## Mus musculus Protein transport protein Sec61 subunit alpha isoform 1 (Sec61a1) (entries 1 to 188 of 376)

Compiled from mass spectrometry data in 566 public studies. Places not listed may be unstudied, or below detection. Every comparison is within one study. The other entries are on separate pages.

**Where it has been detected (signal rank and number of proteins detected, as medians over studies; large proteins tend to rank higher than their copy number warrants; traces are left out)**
• lacrimal gland [#68 of 1500 (1 study)]
• pancreas [#150 of 4800 (4 studies, 89 to 640)]
• granulosa cells [#130 of 3200 (1 study)]
• Paneth cells [#180 of 4600 (1 study)]
• Paneth cells (Mus musculus with Salmonella enterica) [#210 of 4600 (1 study)]
• tenocytes [#250 of 6200 (1 study)]
• gastric epithelial cells [#300 of 4400 (1 study)]
• cancer-associated fibroblasts [#400 of 5500 (1 study)]
• proximal colon [#430 of 5900 (1 study)]
• cultured microglia [#500 of 7000 (1 study)]
• ileum [#380 of 3600 (2 studies, 370 to 400)]
• calvarial osteoblasts [#440 of 4800 (1 study)]
• hematopoietic progenitor cells [#520 of 6600 (1 study)]
• blood basophils [#400 of 3700 (1 study)]
• cardiac outflow tract [#530 of 6200 (1 study)]
• spinal cord macrophages [#620 of 8400 (1 study)]
• distal colon [#530 of 6000 (1 study)]
• pancreatic epithelial cells [#520 of 5400 (1 study)]
• peritoneal macrophages [#600 of 6800 (1 study)]
• intestinal epithelial cells [#630 of 7300 (1 study)]
• splenic red pulp macrophages [#590 of 6400 (1 study)]
• leukemia stem cells [#580 of 6100 (2 studies, 340 to 830)]
• hepatoma cells [#720 of 8600 (1 study)]
• cornea [#260 of 1100 (1 study)]
• prostate [#440 of 3100 (2 studies, 400 to 480)]
• stomach [#700 of 7700 (3 studies, 690 to 780)]
• preosteoclasts [#610 of 5600 (1 study)]
• hepatocytes [#520 of 3900 (5 studies, 380 to 2200)]
• colon (Mus musculus with Citrobacter rodentium) [#580 of 4700 (1 study)]
• BV-2 cells [#680 of 6200 (3 studies, 620 to 3100)]
• skin [#650 of 5500 (2 studies, 610 to 690)]
• γδT17 cells [#710 of 6100 (1 study)]
• fibroblasts [#730 of 6400 (2 studies, 620 to 840)]
• intestinal crypt (Paneth cell-enriched) [#290 of 1000 (1 study)]
• MIN6 cells [#700 of 5600 (2 studies, 610 to 780)]
• colon [#630 of 3900 (9 studies, middle half 600 to 760)]
• podocytes [#750 of 5500 (2 studies, 420 to 1100)]
• RAW264.7 cells [#730 of 5100 (2 studies, 640 to 810)]
• large intestine [#880 of 7300 (1 study)]
• naive CD8+ T cells [#710 of 4700 (2 studies, 710 to 720)]
• lymph node fibroblastic reticular cells [#550 of 2800 (1 study)]
• superior mesenteric artery [#520 of 2400 (1 study)]
• Th2 cells [#890 of 7100 (1 study)]
• liver sinusoidal endothelial cells [#860 of 6500 (1 study)]
• forebrain excitatory neurons [#730 of 4700 (1 study)]
• submandibular gland [#680 of 3900 (1 study)]
• IMG microglial cells [#970 of 7700 (2 studies, 830 to 1100)]
• colon epithelium (Mus musculus with Citrobacter rodentium) [#880 of 6300 (1 study)]
• bone marrow monocytes [#710 of 4100 (1 study)]
• glomerular endothelial cells [#700 of 4000 (1 study)]
• MutuDC cells [#890 of 6400 (1 study)]
• CD4+ T cells [#930 of 7100 (7 studies, 620 to 2800)]
• microglia [#860 of 6000 (9 studies, middle half 630 to 1200)]
• lineage-negative bone marrow cells [#710 of 4000 (1 study)]
• head [#860 of 5800 (1 study)]
• embryonic fibroblasts [#800 of 5000 (25 studies, middle half 560 to 1300)]
• spleen [#960 of 7000 (10 studies, middle half 750 to 1200)]
• liver [#800 of 4800 (83 studies, middle half 590 to 1200)]
• gonadal white adipocytes [#1000 of 7600 (1 study)]
• bone marrow myeloid cells [#200 of 300 (1 study)]
• ovary [#970 of 6900 (2 studies, 960 to 990)]
• mesangial cells [#700 of 3500 (1 study)]
• spleen B cells [#910 of 5900 (2 studies, 770 to 1000)]
• natural killer cells [#800 of 4600 (2 studies, 630 to 980)]
• skin fibroblasts [#870 of 5400 (1 study)]
• cytotoxic T cells [#970 of 6600 (5 studies, 670 to 1500)]
• kidney tubules [#940 of 6100 (2 studies, 840 to 1000)]
• primary neurons [#1200 of 9200 (1 study)]
• AML cells [#910 of 5600 (1 study)]
• tendon [#740 of 3600 (1 study)]
• thymus [#1100 of 7900 (2 studies, 900 to 1300)]
• B16 cells [#940 of 5600 (1 study)]
• Neuro-2a cells [#750 of 3500 (3 studies, 460 to 1200)]
• germinal vesicle oocytes [#780 of 3800 (2 studies, 520 to 1000)]
• Pfa1 cells [#810 of 4100 (1 study)]
• primary myoblasts [#920 of 5000 (2 studies, 560 to 1300)]
• spinal cord stem cell cultures [#920 of 4900 (1 study)]
• forepaw [#780 of 3500 (1 study)]
• gastruloids [#940 of 5000 (1 study)]
• somites [#1200 of 7500 (1 study)]
• oocytes [#810 of 3600 (5 studies, 540 to 1800)]
• pancreatic cancer cells [#1100 of 7100 (1 study)]
• Y1 cells [#800 of 3400 (1 study)]
• pericytes [#980 of 5000 (1 study)]
• kidney glomerulus [#1300 of 8800 (1 study)]
• ileum (Mus musculus with Schistosoma mansoni) [#450 of 1100 (1 study)]
• 3T3-L1 adipocytes [#650 of 2200 (1 study)]
• glomerulus [#900 of 4100 (4 studies, 310 to 1400)]
• CD8+ T cells [#1200 of 6800 (10 studies, middle half 710 to 1900)]
• posterior presomitic mesoderm [#1200 of 7400 (1 study)]
• muscle stem cells [#1100 of 5900 (2 studies, 930 to 1200)]
• embryonic stem cells [#1100 of 5700 (16 studies, middle half 770 to 1900)]
• hippocampal neurons [#1300 of 8000 (1 study)]
• osteoclasts [#840 of 3400 (1 study)]
• bone marrow neutrophils [#930 of 4100 (2 studies, 840 to 1000)]
• pancreatic islets [#1100 of 5900 (5 studies, 740 to 2600)]
• LM3 cells [#1100 of 5800 (1 study)]
• activated B cells [#1300 of 7800 (2 studies, 1000 to 1600)]
• small intestine [#1100 of 6000 (2 studies, 680 to 1600)]
• NIH-3T3 cells [#1100 of 5300 (6 studies, 530 to 3700)]
• pancreatic cancer organoids [#1100 of 5100 (1 study)]
• bone marrow [#1200 of 6200 (3 studies, 840 to 1200)]
• anterior presomitic mesoderm [#1300 of 7500 (1 study)]
• Ba/F3 cells [#1100 of 4900 (3 studies, 670 to 1200)]
• thoracic aorta [#1400 of 7900 (1 study)]
• intestinal organoids [#1000 of 4400 (2 studies, 960 to 1100)]
• inhibitory forebrain neurons [#940 of 3800 (1 study)]
• jejunum [#1100 of 5400 (3 studies, 610 to 1200)]
• visceral adipose tissue [#1200 of 6300 (2 studies, 860 to 1600)]
• sperm [#1000 of 4200 (3 studies, 730 to 1800)]
• bEnd.3 cells [#1100 of 5300 (2 studies)]
• liver-recruited macrophages [#1100 of 4600 (1 study)]
• B cells [#1200 of 6000 (3 studies, 920 to 3000)]
• sublingual gland [#990 of 3900 (1 study)]
• spermatogonia [#1400 of 7300 (1 study)]
• bone marrow-derived macrophages [#1300 of 6200 (8 studies, middle half 1200 to 1500)]
• KP-1 cells [#980 of 3600 (1 study)]
• Hoxb8-FL cells [#830 of 2600 (1 study)]
• C2C12 cells [#1300 of 6100 (2 studies, 860 to 1700)]
• KPK cells [#980 of 3700 (1 study)]
• Hepa 1-6 cells [#1300 of 6100 (2 studies, 980 to 1600)]
• lung neutrophils [#1100 of 4200 (1 study)]
• alveolar type 2 cells [#1000 of 3700 (1 study)]
• fetal liver HSPCs [#1000 of 3800 (1 study)]
• cortical neurons [#1300 of 5800 (6 studies, 810 to 4000)]
• lung [#1300 of 6300 (13 studies, middle half 1200 to 1500)]
• cardiac endothelial cells [#780 of 2100 (1 study)]
• B16-F10 cells [#1400 of 7400 (1 study)]
• spinal cord neural stem cells [#1300 of 5400 (1 study)]
• T-cell blasts [#1100 of 4100 (1 study)]
• colon epithelial cells [#1300 of 5800 (4 studies, 400 to 2400)]
• primary hepatocytes [#1200 of 4900 (2 studies, 690 to 1800)]
• MII oocytes [#1300 of 5200 (2 studies, 810 to 1700)]
• bone marrow inflammatory monocytes [#1400 of 6700 (1 study)]
• testis [#1400 of 6200 (6 studies, 510 to 5800)]
• T cells [#1300 of 5100 (4 studies, 860 to 2300)]
• subcutaneous adipose tissue [#1400 of 6200 (2 studies, 890 to 2000)]
• hippocampal CA pyramidal cell layer [#1100 of 3800 (1 study)]
• neural stem cells [#1200 of 4000 (3 studies, 970 to 1400)]
• gonadal adipose tissue [#1500 of 6400 (1 study)]
• brain endothelial cells [#1200 of 4300 (5 studies, 520 to 2000)]
• activated splenocytes [#1300 of 5000 (1 study)]
• embryonic cerebral cortex [#1500 of 6200 (2 studies, 690 to 2300)]
• subcutaneous white adipose tissue [#1400 of 5900 (2 studies, 1300 to 1600)]
• cerebral microvessels [#900 of 2300 (1 study)]
• aorta [#1300 of 4400 (3 studies, 1200 to 2200)]
• epididymal white adipose tissue [#1400 of 5300 (2 studies, 850 to 1900)]
• embryo [#1400 of 5400 (2 studies, 660 to 2100)]
• back skin [#1100 of 3600 (1 study)]
• pulmonary artery smooth muscle cells [#900 of 2200 (1 study)]
• kidney [#1400 of 5200 (23 studies, middle half 1200 to 1800)]
• glomeruli [#1900 of 9700 (1 study)]
• lens [#1100 of 3100 (2 studies, 960 to 1200)]
• late 2-cell embryo [#1400 of 5200 (2 studies, 1100 to 1800)]
• LLC cells [#1500 of 5500 (1 study)]
• small cell lung cancer cells [#1500 of 5700 (1 study)]
• ML-1 cells [#1700 of 7000 (1 study)]
• late 1-cell embryo [#1500 of 5200 (2 studies, 980 to 1900)]
• cortical thymic epithelial cells [#1100 of 2900 (1 study)]
• bone marrow pro/pre-B cells [#1300 of 4200 (1 study)]
• AML12 cells [#1300 of 4100 (3 studies, 440 to 1500)]
• GT1-7 cells [#1300 of 3700 (1 study)]
• naive CD4+ T cells [#1300 of 3800 (2 studies, 1000 to 1600)]
• spermatocytes [#1800 of 7000 (1 study)]
• lung fibroblasts [#1800 of 7100 (1 study)]
• lymph node T cells [#1800 of 7000 (1 study)]
• cortical cultures (Mus musculus with Human alphaherpesvirus 1) [#1400 of 4100 (1 study)]
• intestine [#1900 of 7600 (3 studies, 920 to 2200)]
• alveolar macrophages [#1400 of 4000 (1 study)]
• dentate gyrus granule cell layer [#1300 of 3700 (1 study)]
• liver endothelial cells [#1400 of 4100 (1 study)]
• blood myeloid cells [#1700 of 6000 (1 study)]
• oocytes and preimplantation embryos [#1100 of 2600 (1 study)]
• pre-B cells [#1200 of 3100 (1 study)]
• neuroblastoma tumor [#2000 of 8200 (2 studies, 1200 to 2700)]
• C2C12 myotubes [#1400 of 3800 (3 studies, 910 to 1700)]
• adipose tissue [#1800 of 6500 (1 study)]
• dorsal root ganglion [#1800 of 6600 (2 studies, 1600 to 2000)]
• brown adipose tissue [#1500 of 4300 (7 studies, 1200 to 2900)]
• activated CD4+ T cells [#1500 of 4600 (2 studies, 1300 to 1800)]
• muscle satellite cells [#1200 of 2700 (1 study)]
• saliva [#1200 of 2700 (1 study)]
• cecum [#1500 of 4200 (1 study)]
• nucleus pulposus [#1500 of 4300 (1 study)]
• Th17 cells [#1600 of 4600 (2 studies, 1200 to 1900)]
• retina [#1700 of 5300 (8 studies, middle half 1300 to 2100)]
• neural retina [#1900 of 6200 (2 studies, 1800 to 2000)]
• blood progenitor cells [#2200 of 8300 (1 study)]